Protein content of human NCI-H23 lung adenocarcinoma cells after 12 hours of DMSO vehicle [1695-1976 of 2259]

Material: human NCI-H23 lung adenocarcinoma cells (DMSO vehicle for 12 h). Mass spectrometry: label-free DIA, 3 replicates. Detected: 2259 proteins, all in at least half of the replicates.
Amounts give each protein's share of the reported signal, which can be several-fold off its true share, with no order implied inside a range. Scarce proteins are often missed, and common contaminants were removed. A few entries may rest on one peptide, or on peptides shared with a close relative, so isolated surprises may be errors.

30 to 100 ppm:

| gene | accession | description |
| --- | --- | --- |
| ABCF3 | Q9NUQ8 | ATP-binding cassette sub-family F member 3 |
| AFG2A | Q8NB90 | ATPase family gene 2 protein homolog A |
| AGPS | O00116 | Alkyldihydroxyacetonephosphate synthase, peroxisomal |
| AP3S2 | P59780 | AP-3 complex subunit sigma-2 |
| ARF6 | P62330 | ADP-ribosylation factor 6 |
| ARHGAP17 | Q68EM7 | Rho GTPase-activating protein 17 |
| ATAD1 | Q8NBU5 | Outer mitochondrial transmembrane helix translocase |
| ATG3 | Q9NT62 | Ubiquitin-like-conjugating enzyme ATG3 |
| ATL3 | Q6DD88 | Atlastin-3 |
| ATP6V1H | Q9UI12 | V-type proton ATPase subunit H |
| BABAM2 | Q9NXR7 | BRISC and BRCA1-A complex member 2 |
| BLVRA | P53004 | Biliverdin reductase A |
| C1orf174 | Q8IYL3 | UPF0688 protein C1orf174 |
| C5orf22 | Q49AR2 | UPF0489 protein C5orf22 |
| CACTIN | Q8WUQ7 | Splicing factor Cactin |
| CARHSP1 | Q9Y2V2 | Calcium-regulated heat-stable protein 1 |
| CASP7 | P55210 | Caspase-7 |
| CBFB | Q13951 | Core-binding factor subunit beta |
| CBX5 | P45973 | Chromobox protein homolog 5 |
| CCDC6 | Q16204 | Coiled-coil domain-containing protein 6 |
| CD47 | Q08722 | Leukocyte surface antigen CD47 |
| CDC123 | O75794 | Translation initiation factor eIF2 assembly protein |
| CDC23 | Q9UJX2 | Cell division cycle protein 23 homolog |
| CDC34 | P49427 | Ubiquitin-conjugating enzyme E2 R1 |
| CDK16/CDK17/CDK18 | Q00536 | Cyclin-dependent kinase 16 |
| CDK9 | P50750 | Cyclin-dependent kinase 9 |
| CDKAL1 | Q5VV42 | Threonylcarbamoyladenosine tRNA methylthiotransferase |
| CELF1 | Q92879 | CUGBP Elav-like family member 1 |
| CHMP3 | Q9Y3E7 | Charged multivesicular body protein 3 |
| CHMP4A | Q9BY43 | Charged multivesicular body protein 4a |
| CHMP4B | Q9H444 | Charged multivesicular body protein 4b |
| CIITA | P33076 | MHC class II transactivator |
| CIRBP | Q14011 | Cold-inducible RNA-binding protein |
| CLP1 | Q92989 | Polyribonucleotide 5'-hydroxyl-kinase Clp1 |
| CMTR1 | Q8N1G2 | Cap-specific mRNA (nucleoside-2'-O-)-methyltransferase 1 |
| CNN3 | Q15417 | Calponin-3 |
| CNOT2 | Q9NZN8 | CCR4-NOT transcription complex subunit 2 |
| COASY | Q13057 | Bifunctional coenzyme A synthase |
| COPS6 | Q7L5N1 | COP9 signalosome complex subunit 6 |
| CPNE3 | O75131 | Copine-3 |
| CPOX | P36551 | Oxygen-dependent coproporphyrinogen-III oxidase, mitochondrial |
| CUL2 | Q13617 | Cullin-2 |
| CUSTOS | Q96C57 | Protein CUSTOS |
| CWC22 | Q9HCG8 | Pre-mRNA-splicing factor CWC22 homolog |
| CYB5R2 | Q6BCY4 | NADH-cytochrome b5 reductase 2 |
| CYP4Z2P/CYP4Z1 | Q8N1L4 | Putative inactive cytochrome P450 family member 4Z2 |
| DCAF8 | Q5TAQ9 | DDB1- and CUL4-associated factor 8 |
| DDAH2 | O95865 | Putative hydrolase DDAH2 |
| DDX24 | Q9GZR7 | ATP-dependent RNA helicase DDX24 |
| DHCR7 | Q9UBM7 | 7-dehydrocholesterol reductase |
| DHX16 | O60231 | Pre-mRNA-splicing factor ATP-dependent RNA helicase DHX16 |
| DHX29 | Q7Z478 | ATP-dependent RNA helicase DHX29 |
| DIMT1 | Q9UNQ2 | Dimethyladenosine transferase |
| DNAJA3 | Q96EY1 | DnaJ homolog subfamily A member 3, mitochondrial |
| DNAJB2 | P25686 | DnaJ homolog subfamily B member 2 |
| DOHH | Q9BU89 | Deoxyhypusine hydroxylase |
| DYNC1LI2 | O43237 | Cytoplasmic dynein 1 light intermediate chain 2 |
| ECI1 | P42126 | Enoyl-CoA delta isomerase 1, mitochondrial |
| EDC4 | Q6P2E9 | Enhancer of mRNA-decapping protein 4 |
| EHD4 | Q9H223 | EH domain-containing protein 4 |
| EI24 | O14681 | Etoposide-induced protein 2.4 homolog |
| EIF2AK2 | P19525 | Interferon-induced, double-stranded RNA-activated protein kinase |
| EIF2B4 | Q9UI10 | Translation initiation factor eIF2B subunit delta |
| ELOC | Q15369 | Elongin-C |
| ELOVL1 | Q9BW60 | Very long chain fatty acid elongase 1 |
| ELP1 | O95163 | Elongator complex protein 1 |
| EMC2 | Q15006 | ER membrane protein complex subunit 2 |
| EMC3 | Q9P0I2 | ER membrane protein complex subunit 3 |
| EMC7 | Q9NPA0 | Endoplasmic reticulum membrane protein complex subunit 7 |
| ENO2 | P09104 | Gamma-enolase |
| ERO1A | Q96HE7 | ERO1-like protein alpha |
| EXOSC1 | Q9Y3B2 | Exosome complex component CSL4 |
| EXOSC10 | Q01780 | Exosome complex component 10 |
| EXOSC5 | Q9NQT4 | Exosome complex component RRP46 |
| EXOSC8 | Q96B26 | Exosome complex component RRP43 |
| FAH | P16930 | Fumarylacetoacetase |
| FAM50A | Q14320 | Protein FAM50A |
| FASTKD5 | Q7L8L6 | FAST kinase domain-containing protein 5, mitochondrial |
| FKBP10 | Q96AY3 | Peptidyl-prolyl cis-trans isomerase FKBP10 |
| FKBP11 | Q9NYL4 | Peptidyl-prolyl cis-trans isomerase FKBP11 |
| GEMIN4 | P57678 | Gem-associated protein 4 |
| GFM1 | Q96RP9 | Elongation factor G, mitochondrial |
| GIGYF2 | Q6Y7W6 | GRB10-interacting GYF protein 2 |
| GINS2 | Q9Y248 | DNA replication complex GINS protein PSF2 |
| GINS3 | Q9BRX5 | DNA replication complex GINS protein PSF3 |
| GLMN | Q92990 | Glomulin |
| GOLGA3 | Q08378 | Golgin subfamily A member 3 |
| GSTK1 | Q9Y2Q3 | Glutathione S-transferase kappa 1 |
| GTF2F2 | P13984 | General transcription factor IIF subunit 2 |
| GTF3C1 | Q12789 | General transcription factor 3C polypeptide 1 |
| GTF3C2 | Q8WUA4 | General transcription factor 3C polypeptide 2 |
| H2AC1/H2AX/H2AC21 | Q96QV6 | Histone H2A type 1-A |
| HAS1 | Q92839 | Hyaluronan synthase 1 |
| HAX1 | O00165 | HCLS1-associated protein X-1 |
| HDAC2/HDAC1 | Q92769 | Histone deacetylase 2 |
| HECTD1 | Q9ULT8 | E3 ubiquitin-protein ligase HECTD1 |
| HPCAL1/NCALD/HPCA | P37235 | Hippocalcin-like protein 1 |
| HTATSF1 | O43719 | 17S U2 SnRNP complex component HTATSF1 |
| IDE | P14735 | Insulin-degrading enzyme |
| IDH2 | P48735 | Isocitrate dehydrogenase [NADP], mitochondrial |
| IFT25 | Q9Y547 | Intraflagellar transport protein 25 homolog |
| ILKAP | Q9H0C8 | Integrin-linked kinase-associated serine/threonine phosphatase 2C |
| IMPA1 | P29218 | Inositol monophosphatase 1 |
| INCENP | Q9NQS7 | Inner centromere protein |
| INTS11 | Q5TA45 | Integrator complex subunit 11 |
| INTS3 | Q68E01 | Integrator complex subunit 3 |
| ISG15 | P05161 | Ubiquitin-like protein ISG15 |
| KEAP1 | Q14145 | Kelch-like ECH-associated protein 1 |
| KIF17/KIFC3/KIF3B/… | Q9P2E2 | Kinesin-like protein KIF17 |
| KIFC1 | Q9BW19 | Kinesin-like protein KIFC1 |
| KPNA3 | O00505 | Importin subunit alpha-4 |
| LAMTOR3 | Q9UHA4 | Ragulator complex protein LAMTOR3 |
| LARP4 | Q71RC2 | La-related protein 4 |
| LBR | Q14739 | Delta(14)-sterol reductase LBR |
| MAGED2 | Q9UNF1 | Melanoma-associated antigen D2 |
| MAK16 | Q9BXY0 | Protein MAK16 homolog |
| MAP1LC3A/MAP1LC3B2/MAP1LC3B | Q9H492 | Microtubule-associated protein 1 light chain 3 alpha |
| MAP7D1 | Q3KQU3 | MAP7 domain-containing protein 1 |
| MAP7D3 | Q8IWC1 | MAP7 domain-containing protein 3 |
| MAPK3 | P27361 | Mitogen-activated protein kinase 3 |
| MED1 | Q15648 | Mediator of RNA polymerase II transcription subunit 1 |
| METTL13 | Q8N6R0 | eEF1A lysine and N-terminal methyltransferase |
| MFN2 | O95140 | Mitofusin-2 |
| MORC3 | Q14149 | MORC family CW-type zinc finger protein 3 |
| MRE11 | P49959 | Double-strand break repair protein MRE11 |
| MRPL40 | Q9NQ50 | Large ribosomal subunit protein mL40 |
| MRPL49 | Q13405 | Large ribosomal subunit protein mL49 |
| MRPS14 | O60783 | Small ribosomal subunit protein uS14m |
| NAA20 | P61599 | N-alpha-acetyltransferase 20 |
| NAA50 | Q9GZZ1 | N-alpha-acetyltransferase 50 |
| NAPRT | Q6XQN6 | Nicotinate phosphoribosyltransferase |
| NCBP1 | Q09161 | Nuclear cap-binding protein subunit 1 |
| NCKAP1 | Q9Y2A7 | Nck-associated protein 1 |
| NCSTN | Q92542 | Nicastrin |
| NDUFA13 | Q9P0J0 | NADH dehydrogenase [ubiquinone] 1 alpha subcomplex subunit 13 |
| NDUFB1 | O75438 | NADH dehydrogenase [ubiquinone] 1 beta subcomplex subunit 1 |
| NDUFS7 | O75251 | NADH dehydrogenase [ubiquinone] iron-sulfur protein 7, mitochondrial |
| NDUFS8 | O00217 | NADH dehydrogenase [ubiquinone] iron-sulfur protein 8, mitochondrial |
| NEK9 | Q8TD19 | Serine/threonine-protein kinase Nek9 |
| NELFE | P18615 | Negative elongation factor E |
| NEMF | O60524 | Ribosome quality control complex subunit NEMF |
| NFU1 | Q9UMS0 | NFU1 iron-sulfur cluster scaffold homolog, mitochondrial |
| NGDN | Q8NEJ9 | Neuroguidin |
| NHLRC2 | Q8NBF2 | NHL repeat-containing protein 2 |
| NHP2 | Q9NX24 | H/ACA ribonucleoprotein complex subunit 2 |
| NLN | Q9BYT8 | Neurolysin, mitochondrial |
| NMD3 | Q96D46 | 60S ribosomal export protein NMD3 |
| NOL6 | Q9H6R4 | Nucleolar protein 6 |
| NOM1 | Q5C9Z4 | Nucleolar MIF4G domain-containing protein 1 |
| NOP9 | Q86U38 | Nucleolar protein 9 |
| NPLOC4 | Q8TAT6 | Nuclear protein localization protein 4 homolog |
| NRBP1 | Q9UHY1 | Nuclear receptor-binding protein |
| NSUN5 | Q96P11 | 28S rRNA (cytosine-C(5))-methyltransferase |
| NT5DC1 | Q5TFE4 | 5'-nucleotidase domain-containing protein 1 |
| NUCB2 | P80303 | Nucleobindin-2 |
| NUDT19 | A8MXV4 | Acyl-coenzyme A diphosphatase NUDT19 |
| NUP133 | Q8WUM0 | Nuclear pore complex protein Nup133 |
| NUP210 | Q8TEM1 | Nuclear pore membrane glycoprotein 210 |
| NUP37 | Q8NFH4 | Nucleoporin Nup37 |
| NUP62 | P37198 | Nuclear pore glycoprotein p62 |
| NUP88 | Q99567 | Nuclear pore complex protein Nup88 |
| NXF1 | Q9UBU9 | Nuclear RNA export factor 1 |
| NXN | Q6DKJ4 | Nucleoredoxin |
| NXT2/NXT1 | Q9NPJ8 | NTF2-related export protein 2 |
| OTUD6B | Q8N6M0 | Deubiquitinase OTUD6B |
| PAAF1 | Q9BRP4 | Proteasomal ATPase-associated factor 1 |
| PACSIN3 | Q9UKS6 | Protein kinase C and casein kinase substrate in neurons protein 3 |
| PALS2 | Q9NZW5 | Protein PALS2 |
| PAWR | Q96IZ0 | PRKC apoptosis WT1 regulator protein |
| PDCD6 | O75340 | Programmed cell death protein 6 |
| PDE12 | Q6L8Q7 | 2',5'-phosphodiesterase 12 |
| PDS5A | Q29RF7 | Sister chromatid cohesion protein PDS5 homolog A |
| PHAX | Q9H814 | Phosphorylated adapter RNA export protein |
| PHIP | Q8WWQ0 | PH-interacting protein |
| PHLDA2 | Q53GA4 | Pleckstrin homology-like domain family A member 2 |
| PICALM | Q13492 | Phosphatidylinositol-binding clathrin assembly protein |
| PITPNB | P48739 | Phosphatidylinositol transfer protein beta isoform |
| PLAA | Q9Y263 | Phospholipase A-2-activating protein |
| PLCB3 | Q01970 | 1-phosphatidylinositol 4,5-bisphosphate phosphodiesterase beta-3 |
| PLD3 | Q8IV08 | 5'-3' exonuclease PLD3 |
| PNO1 | Q9NRX1 | RNA-binding protein PNO1 |
| POLD2 | P49005 | DNA polymerase delta subunit 2 |
| POLDIP3 | Q9BY77 | Polymerase delta-interacting protein 3 |
| POLE4 | Q9NR33 | DNA polymerase epsilon subunit 4 |
| POLR3C | Q9BUI4 | DNA-directed RNA polymerase III subunit RPC3 |
| POMP | Q9Y244 | Proteasome maturation protein |
| PPID | Q08752 | Peptidyl-prolyl cis-trans isomerase D |
| PPIH | O43447 | Peptidyl-prolyl cis-trans isomerase H |
| PPP4R3B | Q5MIZ7 | Serine/threonine-protein phosphatase 4 regulatory subunit 3B |
| PROCR | Q9UNN8 | Endothelial protein C receptor |
| PRPF38B | Q5VTL8 | Pre-mRNA-splicing factor 38B |
| PSME4 | Q14997 | Proteasome activator complex subunit 4 |
| PSMG3 | Q9BT73 | Proteasome assembly chaperone 3 |
| PSRC1 | Q6PGN9 | Proline/serine-rich coiled-coil protein 1 |
| PYCR3 | Q53H96 | Pyrroline-5-carboxylate reductase 3 |
| PYGO2 | Q9BRQ0 | Pygopus homolog 2 |
| RAB14 | P61106 | Ras-related protein Rab-14 |
| RAB22A/RAB31 | Q9UL26 | Ras-related protein Rab-22A |
| RAB5B | P61020 | Ras-related protein Rab-5B |
| RAP1GDS1 | P52306 | Rap1 GTPase-GDP dissociation stimulator 1 |
| RBM12B | Q8IXT5 | RNA-binding protein 12B |
| RBM19 | Q9Y4C8 | Probable RNA-binding protein 19 |
| RBM3 | P98179 | RNA-binding protein 3 |
| RBM34 | P42696 | RNA-binding protein 34 |
| RDH14 | Q9HBH5 | Retinol dehydrogenase 14 |
| RELA | Q04206 | Transcription factor p65 |
| RMND1 | Q9NWS8 | Required for meiotic nuclear division protein 1 homolog |
| RNF40 | O75150 | E3 ubiquitin-protein ligase BRE1B |
| ROCK2/ROCK1 | O75116 | Rho-associated protein kinase 2 |
| RPF1 | Q9H9Y2 | Ribosome production factor 1 |
| RPF2 | Q9H7B2 | Ribosome production factor 2 homolog |
| RTCB | Q9Y3I0 | RNA-splicing ligase RtcB homolog |
| RTF1 | Q92541 | RNA polymerase-associated protein RTF1 homolog |
| SAAL1 | Q96ER3 | Protein SAAL1 |
| SBNO1 | A3KN83 | Protein strawberry notch homolog 1 |
| SCFD1 | Q8WVM8 | Sec1 family domain-containing protein 1 |
| SCRIB | Q14160 | Protein scribble homolog |
| SF3B6 | Q9Y3B4 | Splicing factor 3B subunit 6 |
| SH3PXD2B/SH3PXD2A | A1X283 | SH3 and PX domain-containing protein 2B |
| SHPK | Q9UHJ6 | Sedoheptulokinase |
| SLC25A12 | O75746 | Electrogenic aspartate/glutamate antiporter SLC25A12, mitochondrial |
| SLC4A1AP | Q9BWU0 | Kanadaptin |
| SMAP1 | Q8IYB5 | Stromal membrane-associated protein 1 |
| SMYD5 | Q6GMV2 | Protein-lysine N-trimethyltransferase SMYD5 |
| SNRNP40 | Q96DI7 | U5 small nuclear ribonucleoprotein 40 kDa protein |
| SNRPF | P62306 | Small nuclear ribonucleoprotein F |
| SNX27 | Q96L92 | Sorting nexin-27 |
| SNX5 | Q9Y5X3 | Sorting nexin-5 |
| SNX6 | Q9UNH7 | Sorting nexin-6 |
| SRA1 | Q9HD15 | Steroid receptor RNA activator 1 |
| SRC | P12931 | Proto-oncogene tyrosine-protein kinase Src |
| STAMBP | O95630 | STAM-binding protein |
| STX12 | Q86Y82 | Syntaxin-12 |
| SUN1 | O94901 | SUN domain-containing protein 1 |
| TATDN1 | Q6P1N9 | Deoxyribonuclease TATDN1 |
| TBC1D15 | Q8TC07 | TBC1 domain family member 15 |
| TBC1D23 | Q9NUY8 | TBC1 domain family member 23 |
| TBK1/IKBKE | Q9UHD2 | Serine/threonine-protein kinase TBK1 |
| TCAF1 | Q9Y4C2 | TRPM8 channel-associated factor 1 |
| TELO2 | Q9Y4R8 | Telomere length regulation protein TEL2 homolog |
| TEX10 | Q9NXF1 | Testis-expressed protein 10 |
| TFPI2 | P48307 | Tissue factor pathway inhibitor 2 |
| THOP1 | P52888 | Thimet oligopeptidase |
| THUMPD3 | Q9BV44 | tRNA (guanine(6)-N(2))-methyltransferase THUMP3 |
| TIMELESS | Q9UNS1 | Protein timeless homolog |
| TJP1 | Q07157 | Tight junction protein 1 |
| TMEM43 | Q9BTV4 | Transmembrane protein 43 |
| TOE1 | Q96GM8 | Target of EGR1 protein 1 |
| TOMM22 | Q9NS69 | Mitochondrial import receptor subunit TOM22 homolog |
| TOMM34 | Q15785 | Mitochondrial import receptor subunit TOM34 |
| TOP2B | Q02880 | DNA topoisomerase 2-beta |
| TPM2 | P07951 | Tropomyosin beta chain |
| TPRKB | Q9Y3C4 | EKC/KEOPS complex subunit TPRKB |
| TRIM33 | Q9UPN9 | E3 ubiquitin-protein ligase TRIM33 |
| TRMT1 | Q9NXH9 | tRNA (guanine(26)-N(2))-dimethyltransferase |
| TRNT1 | Q96Q11 | CCA tRNA nucleotidyltransferase 1, mitochondrial |
| TTF2 | Q9UNY4 | Transcription termination factor 2 |
| TTI1 | O43156 | TELO2-interacting protein 1 homolog |
| TUBB8 | Q3ZCM7 | Tubulin beta-8 chain |
| TUBGCP2 | Q9BSJ2 | Gamma-tubulin complex component 2 |
| UBA3 | Q8TBC4 | NEDD8-activating enzyme E1 catalytic subunit |
| UBE2Q1/UBE2Q2 | Q7Z7E8 | Ubiquitin-conjugating enzyme E2 Q1 |
| UCK1/UCK2 | Q9HA47 | Uridine-cytidine kinase 1 |
| UGDH | O60701 | UDP-glucose 6-dehydrogenase |
| UGGT1 | Q9NYU2 | UDP-glucose:glycoprotein glucosyltransferase 1 |
| USP9X | Q93008 | Ubiquitin carboxyl-terminal hydrolase 9X |
| UTP15 | Q8TED0 | U3 small nucleolar RNA-associated protein 15 homolog |
| VASP | P50552 | Vasodilator-stimulated phosphoprotein |
| VRK1 | Q99986 | Serine/threonine-protein kinase VRK1 |
| WDR70 | Q9NW82 | WD repeat-containing protein 70 |
| WRNIP1 | Q96S55 | ATPase WRNIP1 |
| XPNPEP1 | Q9NQW7 | Xaa-Pro aminopeptidase 1 |
| XRCC1 | P18887 | DNA repair protein XRCC1 |
| ZC3H14 | Q6PJT7 | Zinc finger CCCH domain-containing protein 14 |
| ZC3HAV1 | Q7Z2W4 | Zinc finger CCCH-type antiviral protein 1 |
| ZCCHC8 | Q6NZY4 | Zinc finger CCHC domain-containing protein 8 |
| ZGPAT | Q8N5A5 | Zinc finger CCCH-type with G patch domain-containing protein |
| ZNF598 | Q86UK7 | E3 ubiquitin-protein ligase ZNF598 |

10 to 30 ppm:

| gene | accession | protein name |
| --- | --- | --- |
| ERAL1 | O75616 | GTPase Era, mitochondrial |
| FSD1 | Q9BTV5 | Fibronectin type III and SPRY domain-containing protein 1 |
| RCL1 | Q9Y2P8 | RNA 3'-terminal phosphate cyclase-like protein |
| USP24 | Q9UPU5 | Ubiquitin carboxyl-terminal hydrolase 24 |